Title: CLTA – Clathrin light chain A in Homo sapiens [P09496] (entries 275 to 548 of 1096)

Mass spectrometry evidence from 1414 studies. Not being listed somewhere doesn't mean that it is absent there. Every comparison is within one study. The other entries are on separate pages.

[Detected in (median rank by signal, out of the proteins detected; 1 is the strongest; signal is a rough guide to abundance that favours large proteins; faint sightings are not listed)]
• blastocyst; #800 of 5800 (1 study)
• glioblastoma tumor; #590 of 3100 (1 study)
• pluripotent stem cell-derived neurons; #670 of 4100 (1 study)
• hepatic stellate cells; #850 of 6400 (1 study)
• metastatic tumor; #480 of 2100 (1 study)
• PLB-985 cells; #820 of 5900 (1 study)
• parietal cortex; #650 of 3700 (1 study)
• mature monocyte-derived dendritic cells (Homo sapiens with human herpesvirus 1); #660 of 3800 (1 study)
• MD55A3 cells; #940 of 7700 (1 study)
• RS4;11 cells; #820 of 5800 (1 study)
• pericytes (Homo sapiens with Severe acute respiratory syndrome coronavirus 2); #860 of 6500 (1 study)
• MV4-11 cells; #860 of 6300 (6 studies, 350 to 1500)
• CD8+ CAR-T cells; #870 of 6400 (1 study)
• HAP1 cells; #910 of 7000 (12 studies, middle half 580 to 2000)
• A375R cells; #820 of 5600 (1 study)
• ARPE-19 cells; #890 of 6600 (2 studies, 530 to 1200)
• THP-1 cells (Homo sapiens with Semliki Forest virus); #770 of 4900 (1 study)
• Ramos cells; #810 of 5400 (4 studies, 720 to 970)
• Jurkat cells; #850 of 5900 (18 studies, middle half 670 to 1200)
• air-liquid interface bronchial epithelial cultures (Homo sapiens with Rhinovirus C); #480 of 1900 (1 study)
• alveolar type 2 epithelial cells; #560 of 2600 (1 study)
• monocyte-derived mature dendritic cells; #690 of 3900 (1 study)
• pericytes (Homo sapiens with Human immunodeficiency virus 1 with Severe acute respiratory syndrome coronavirus 2); #890 of 6500 (1 study)
• ascending colon; #530 of 2300 (1 study)
• myoblasts; #570 of 2700 (2 studies, 500 to 650)
• SK-MEL-28 cells; #930 of 7000 (2 studies, 620 to 1200)
• pancreatic tumor; #790 of 5100 (4 studies, 460 to 940)
• thrombus; #540 of 2300 (1 study)
• H1975 cells; #610 of 3000 (1 study)
• SK-N-BE(2)-C cells; #770 of 4700 (1 study)
• MOLM-13 cells; #850 of 5800 (3 studies, 640 to 1400)
• breast cell lines; #540 of 2300 (1 study)
• Caki-2 cells; #520 of 2100 (2 studies, 440 to 590)
• reticulocytes; #390 of 1200 (1 study)
• Panc 10.05 cells; #840 of 5500 (1 study)
• sperm; #720 of 4000 (7 studies, 370 to 1500)
• astrocytes; #720 of 4000 (3 studies, 290 to 1300)
• monocyte-derived mature dendritic cells (Homo sapiens with Human alphaherpesvirus 2); #710 of 3900 (1 study)
• cartilage chondrocytes; #630 of 3100 (1 study)
• pancreatic stroma; #510 of 2000 (1 study)
• ReN-derived astrocytes; #550 of 2300 (1 study)
• DLD-1 cells; #710 of 3800 (9 studies, middle half 680 to 870)
• A375 cells; #860 of 5600 (16 studies, middle half 430 to 1200)
• granulosa cells; #730 of 4000 (4 studies, 550 to 3000)
• skin fibroblasts; #730 of 4100 (7 studies, 360 to 1300)
• mature monocyte-derived dendritic cells (Homo sapiens with human herpesvirus 2); #710 of 3800 (1 study)
• QH cells; #690 of 3500 (1 study)
• NCI-H2030 cells; #870 of 5600 (2 studies, 680 to 1100)
• monocyte-derived mature dendritic cells (Homo sapiens with Human alphaherpesvirus 1); #720 of 3900 (1 study)
• embryoid bodies; #990 of 7200 (1 study)
• SK-N-BE(2) cells (Homo sapiens with Human alphaherpesvirus 3); #870 of 5600 (1 study)
• cultured cancer cells; #1100 of 8300 (1 study)
• OVSAHO cells; #820 of 5000 (1 study)
• adipose tissue mast cells; #640 of 3000 (1 study)
• SeAx cells; #690 of 3500 (1 study)
• olfactory neuroepithelial cells; #640 of 2900 (1 study)
• PL45 cells; #590 of 2500 (1 study)
• Caki-1 cells; #560 of 2200 (3 studies, 440 to 900)
• UMRC-2 cells; #580 of 2400 (1 study)
• A549 cells (Homo sapiens with Influenza B virus); #870 of 5300 (1 study)
• dental pulp stem cells; #780 of 4400 (1 study)
• skin mast cells; #650 of 2900 (1 study)
• JSQ-3 cells; #680 of 3300 (1 study)
• transplanted colon organoids; #820 of 4700 (1 study)
• epithelial cells; #640 of 2900 (1 study)
• 293T cells (Homo sapiens with Severe acute respiratory syndrome coronavirus 2); #1000 of 7600 (1 study)
• dermal lymphatic endothelial cells; #820 of 4600 (1 study)
• SK-N-SH cells (Homo sapiens with Severe acute respiratory syndrome coronavirus 2); #820 of 4600 (1 study)
• bone marrow reticulocytes; #500 of 1700 (1 study)
• CHME3 cells; #740 of 3800 (1 study)
• cortical organoids; #840 of 4800 (5 studies, 240 to 2000)
• THP-1 cells; #820 of 4600 (18 studies, middle half 520 to 1300)
• exocrine pancreas parenchyma; #600 of 2500 (1 study)
• colon; #810 of 4400 (7 studies, 650 to 1500)
• H1688 cells; #570 of 2200 (1 study)
• HEK293T cells; #860 of 4900 (43 studies, middle half 620 to 1300)
• BEAS-2B cells; #880 of 5100 (2 studies, 180 to 1600)
• BE(2)-C cells; #910 of 5400 (2 studies, 660 to 1200)
• iPSC-derived neural cells; #1100 of 8300 (1 study)
• Calu-3 cells; #1100 of 7400 (2 studies, 730 to 1400)
• podocytes; #610 of 2400 (1 study)
• MRC-5 cells; #610 of 2400 (2 studies, 550 to 670)
• dermis; #360 of 810 (1 study)
• neural stem cell spheroids; #640 of 2600 (1 study)
• coronary artery endothelial cells; #780 of 3900 (4 studies, 390 to 1600)
• premotor cortex; #770 of 3700 (1 study)
• mature scar; #480 of 1400 (1 study)
• peripheral blood leukemia cells; #950 of 5600 (3 studies, 630 to 950)
• embryonic stem cells; #1100 of 7100 (6 studies, 430 to 1700)
• bone marrow plasma cells; #890 of 4900 (2 studies, 690 to 1100)
• colorectal cancer organoids; #860 of 4600 (4 studies, 620 to 1500)
• iPSC-derived retinal pigment epithelium; #1100 of 7600 (1 study)
• RKO cells; #980 of 5900 (7 studies, 830 to 2800)
• frontal lobe; #690 of 3000 (1 study)
• epithelium overlying fibroblastic foci; #640 of 2500 (1 study)
• cerebellum; #780 of 3700 (5 studies, 360 to 1200)
• RPTEC/TERT1 cells; #740 of 3300 (2 studies, 500 to 990)
• fibroblasts (Homo sapiens with Human betaherpesvirus 5); #1100 of 6900 (1 study)
• pancreatic islets; #880 of 4700 (3 studies, 530 to 980)
• HK-2 cells (Homo sapiens with Severe acute respiratory syndrome coronavirus 2); #850 of 4300 (1 study)
• breast tumor; #730 of 3200 (9 studies, middle half 640 to 1200)
• CD4+ CAR-T cells; #920 of 5100 (1 study)
• OVCAR-8 cells; #1000 of 6000 (3 studies, 770 to 1100)
• A431 cells; #1000 of 6200 (4 studies, 750 to 1600)
• BeWo b30 cells; #820 of 4000 (1 study)
• T24 cells; #860 of 4400 (4 studies, 32 to 1400)
• UM-UC-3 cells; #930 of 5200 (1 study)
• brainstem organoids; #710 of 3000 (1 study)
• SF188 cells; #680 of 2800 (1 study)
• skin; #760 of 3400 (7 studies, 350 to 1500)
• aortic valve; #800 of 3800 (1 study)
• JeKo-1 cells; #970 of 5500 (1 study)
• RH36 cells; #850 of 4300 (1 study)
• bronchoalveolar lavage fluid (Homo sapiens with Severe acute respiratory syndrome coronavirus 2); #350 of 720 (1 study)
• gastric tumor tissue; #500 of 1500 (1 study)
• cultured adipocytes; #1000 of 6000 (1 study)
• CFPAC-1 cells; #620 of 2200 (2 studies, 480 to 750)
• SUP-T1 cells; #680 of 2700 (2 studies, 440 to 920)
• tumor; #1000 of 6200 (1 study)
• SK-BR-3 cells; #880 of 4500 (2 studies, 480 to 1300)
• HCT116 cells; #940 of 5100 (32 studies, middle half 700 to 1400)
• trophoblast stem cells; #950 of 5200 (2 studies, 570 to 1300)
• LS180 cells; #1400 of 11000 (1 study)
• OKF6/TERT1 cells; #860 of 4100 (1 study)
• HFF-1 cells (Homo sapiens with Human betaherpesvirus 5); #950 of 5100 (1 study)
• monocytes; #720 of 2900 (4 studies, 290 to 1800)
• OE19 cells; #760 of 3200 (1 study)
• Huh7 cells (Homo sapiens with MERS coronavirus); #1100 of 6900 (1 study)
• fibroblasts (Homo sapiens with human cytomegalovirus); #1100 of 6600 (1 study)
• SNU-C5 cells; #1200 of 8000 (1 study)
• kidney; #730 of 3000 (7 studies, 140 to 1000)
• glomerulus; #550 of 1600 (6 studies, 210 to 940)
• Ewing sarcoma xenograft tumors (Homo sapiens with Mus musculus); #1000 of 5600 (1 study)
• enteroids; #1100 of 6300 (1 study)
• A549-ACE2 cells (Homo sapiens with Severe acute respiratory syndrome coronavirus 2); #1000 of 5700 (3 studies, 420 to 2300)
• MIA PaCa-2 cells; #970 of 5100 (13 studies, middle half 700 to 1100)
• SNU-C5 cells (Homo sapiens with Escherichia coli); #1300 of 9100 (1 study)
• RPMI-8226 cells; #960 of 4900 (3 studies, 800 to 1200)
• KMS-34 cells; #940 of 4700 (1 study)
• temporal lobe; #850 of 3800 (1 study)
• lung; #740 of 2900 (10 studies, middle half 350 to 880)
• Hep3B2.1-7 cells; #1100 of 6600 (1 study)
• colon cancer cells; #1100 of 6100 (1 study)
• bone marrow leukemic blasts; #650 of 2200 (1 study)
• MCF7 cells; #950 of 4600 (30 studies, middle half 580 to 1800)
• AGS cells; #1000 of 5300 (3 studies, 970 to 1100)
• cardiac fibroblasts; #880 of 3900 (1 study)
• outer foreskin; #340 of 600 (1 study)
• small airway; #720 of 2600 (1 study)
• ChiPS4 cells; #870 of 3900 (1 study)
• pericytes; #1100 of 6500 (1 study)
• A549-ACE2 cells; #1100 of 5700 (3 studies, 510 to 2300)
• honeycomb cyst airway; #850 of 3500 (1 study)
• ME-1 cells; #1100 of 5800 (1 study)
• cancer-associated fibroblasts; #1200 of 6700 (2 studies, 1100 to 1300)
• stem cell-derived cerebral organoids; #1100 of 5600 (1 study)
• placenta; #640 of 2000 (2 studies, 200 to 1100)
• Capan-2 cells; #710 of 2400 (3 studies, 500 to 1000)
• oocytes; #630 of 1900 (1 study)
• Caco-2 cells (Homo sapiens with Severe acute respiratory syndrome coronavirus 2); #1000 of 5100 (4 studies, 760 to 1500)
• blood neutrophils; #850 of 3500 (10 studies, middle half 610 to 1000)
• DKFZ-BT40 cells; #1100 of 5600 (1 study)
• distal colon; #580 of 1600 (1 study)
• HT-1080 cells; #1200 of 6600 (4 studies, 360 to 2300)
• PSN1 cells; #1400 of 8900 (1 study)
• SK-N-BE(2) cells; #1200 of 6600 (2 studies, 860 to 1500)
• MFM223 and MDA-MB-231 cells; #1200 of 6900 (1 study)
• proximal colon; #580 of 1600 (1 study)
• synovial membrane; #1200 of 7000 (1 study)
• Huh7 cells (Homo sapiens with Severe acute respiratory syndrome coronavirus 2); #1100 of 5900 (2 studies, 880 to 1400)
• tumor-associated macrophages; #1000 of 4700 (2 studies, 430 to 1600)
• SiHa cells (Homo sapiens with Human papillomavirus type 16); #930 of 3900 (1 study)
• nasal mucosa; #940 of 4000 (1 study)
• esophageal epithelium; #740 of 2500 (1 study)
• pancreas; #890 of 3600 (6 studies, 700 to 950)
• TIG-3 cells; #1200 of 6700 (1 study)
• NCI-H1650 cells; #870 of 3300 (1 study)
• umbilical cord blood; #700 of 2200 (1 study)
• tumor pericytes; #1100 of 5600 (1 study)
• ovarian clear cell carcinoma cells; #1200 of 6100 (1 study)
• 1BR3-hTERT cells; #1300 of 7400 (1 study)
• HGEK-16 gingival keratinocytes; #840 of 3100 (1 study)
• HUVEC-CS cells; #1200 of 5900 (1 study)
• OMM2.3 cells; #870 of 3300 (1 study)
• DAOY cells; #1200 of 5900 (2 studies, 230 to 2100)
• HK-2 cells; #1000 of 4600 (2 studies, 800 to 1300)
• pelvis; #1100 of 5400 (1 study)
• BT-474 cells; #1200 of 6100 (3 studies, 630 to 2600)
• cerebellar cortex; #590 of 1500 (1 study)
• inner foreskin; #370 of 580 (1 study)
• medulloblastoma tumor; #1400 of 8300 (1 study)
• kidney cortex; #1100 of 4600 (2 studies, 600 to 1500)
• breast; #1200 of 5900 (3 studies, 1100 to 1300)
• carotid artery; #720 of 2200 (1 study)
• lung tumor; #1100 of 5100 (4 studies, 570 to 2100)
• NB4 cells; #1100 of 4900 (2 studies, 790 to 1400)
• LOUCY cells; #940 of 3600 (1 study)
• fibroblastic foci; #700 of 2000 (2 studies, 420 to 980)
• tear fluid; #860 of 3100 (4 studies, 360 to 1400)
• brown adipocytes; #860 of 3100 (1 study)
• SCC13 cells; #1000 of 4400 (1 study)
• medulloblastoma; #1400 of 7700 (2 studies)
• HFFF2 cells (Homo sapiens with Human betaherpesvirus 5); #1300 of 6800 (1 study)
• pancreatic tumor stroma; #690 of 1900 (1 study)
• iPSC-derived astrocytes; #1300 of 6800 (4 studies, 760 to 2300)
• BxPC-3 cells; #760 of 2400 (1 study)
• Calu-3 cells (Homo sapiens with Severe acute respiratory syndrome coronavirus 2); #1400 of 7400 (3 studies, 730 to 2600)
• GP2d cells; #1200 of 6200 (1 study)
• CD4+ T cells; #1100 of 5200 (4 studies, 750 to 2100)
• menstrual blood-derived mesenchymal stem cells; #570 of 1300 (1 study)
• terminal ileum; #620 of 1500 (1 study)
• WM-266-4 cells; #790 of 2500 (1 study)
• colorectal tumor; #960 of 3600 (4 studies, 570 to 1400)
• olfactory mucosa; #920 of 3300 (1 study)
• acute myeloid leukemia cells; #1000 of 4300 (1 study)
• lymph node perfusate; #620 of 1500 (1 study)
• red blood cells; #450 of 800 (4 studies, 68 to 520)
• AC16 cells (Homo sapiens with Severe acute respiratory syndrome coronavirus 2); #1100 of 4400 (1 study)
• CD34+ bone marrow cells; #1000 of 4100 (1 study)
• tubulointerstitium; #580 of 1300 (1 study)
• MKL-1 cells (Homo sapiens with Merkel cell polyomavirus); #1000 of 3900 (1 study)
• mesangial cells; #1300 of 6800 (1 study)
• cancer cell lines; #1400 of 6900 (2 studies, 1200 to 1500)
• HGEK-16 gingival keratinocytes (Homo sapiens with Aggregatibacter aphrophilus); #940 of 3300 (1 study)
• colon organoids; #950 of 3300 (3 studies, 660 to 2300)
• SQ20B cells; #930 of 3200 (1 study)
• SU-DIPGXIII cells; #840 of 2600 (1 study)
• RCC4 cells; #1300 of 6300 (1 study)
• ALL-SIL cells; #940 of 3300 (1 study)
• neutrophils; #880 of 2900 (5 studies, 470 to 1500)
• SK-MEL-147 cells; #1500 of 8000 (1 study)
• adrenal gland; #1300 of 6300 (3 studies, 680 to 4100)
• HGEK-16 gingival keratinocytes (Homo sapiens with Aggregatibacter aphrophilus with Aggregatibacter actinomycetemcomitans); #950 of 3300 (1 study)
• lymph node; #740 of 2000 (1 study)
• MCF7 and T47D cells; #1400 of 7400 (1 study)
• astrocytes (Homo sapiens with Severe acute respiratory syndrome coronavirus 2); #1200 of 5600 (1 study)
• HL-60 cells; #1300 of 5800 (2 studies, 1000 to 1500)
• skin-derived mast cells; #1100 of 4100 (1 study)
• skin tumor; #1300 of 6500 (1 study)
• pancreatic tumor epithelium; #930 of 3200 (1 study)
• mitral valve; #720 of 1900 (2 studies, 510 to 920)
• pancreatic cancer cell lines; #990 of 3500 (1 study)
• pleura; #1200 of 5500 (1 study)
• BT40 cells; #1100 of 4600 (1 study)
• kidney tubulointerstitium; #1400 of 6800 (1 study)
• CD4+CCR6+ T cells; #1200 of 5000 (1 study)
• iPSC-derived cardiomyocytes; #1300 of 6000 (7 studies, 580 to 3800)
• Caco-2 cells; #1200 of 5200 (5 studies, 780 to 1500)
• iPSC-derived neuronal cells; #1500 of 7600 (1 study)
• CCRF-CEM cells; #1000 of 3600 (1 study)
• endometrial stromal cells; #610 of 1300 (1 study)
• SW48 cells; #1000 of 3400 (1 study)
• pancreatic ductal adenocarcinoma xenograft (Homo sapiens with Mus musculus); #910 of 2800 (1 study)
• SNU-475 cells; #550 of 1000 (1 study)
• HMy2.C1R cells; #1500 of 7700 (1 study)
• iPSC-derived cardiac cells; #1400 of 6800 (1 study)
• OV231 cells; #1500 of 7200 (1 study)
• glioma stem cells; #1500 of 7000 (3 studies, 480 to 1900)
• SGBS preadipocytes; #890 of 2600 (1 study)
• HPAF-II cells; #910 of 2700 (3 studies, 560 to 1000)
• brain organoids (Homo sapiens with Oropouche virus); #1300 of 5200 (1 study)
• glioblastoma primary cells; #990 of 3200 (1 study)
• H4 neuroglioma cells; #1000 of 3500 (1 study)
• PEER cells; #1000 of 3400 (1 study)
• A549 cells (Homo sapiens with Human adenovirus C serotype 5); #1300 of 5600 (1 study)
• dentate gyrus; #1200 of 4900 (1 study)
• UPMD2 cells; #1000 of 3200 (1 study)
• Huh7 cells (Homo sapiens with SARS coronavirus); #1400 of 6500 (1 study)
• PNT1A cells; #1300 of 5300 (1 study)
• carotid atherosclerotic plaque; #1200 of 4400 (1 study)
• activated CD4+ T cells; #1000 of 3400 (1 study)
• C3A cells; #1100 of 3400 (1 study)
• LNCaP cells; #1300 of 5000 (8 studies, middle half 850 to 2000)
• chorionic villi; #700 of 1500 (1 study)